Oryza sativa Os01g0106300 protein (Os01g0106300)

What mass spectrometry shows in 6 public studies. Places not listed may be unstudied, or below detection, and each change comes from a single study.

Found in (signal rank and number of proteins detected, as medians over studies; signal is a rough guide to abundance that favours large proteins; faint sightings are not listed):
leaf; #890 of 7700 (4 studies, 630 to 2000)
shoot (Oryza sativa with Rhizoctonia solani); #1000 of 4300 (1 study)
shoot; #1100 of 4300 (1 study)
seedling; #2100 of 4200 (1 study)

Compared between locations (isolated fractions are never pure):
Oryza sativa; seed vs leaf: 22-fold lower (n=3)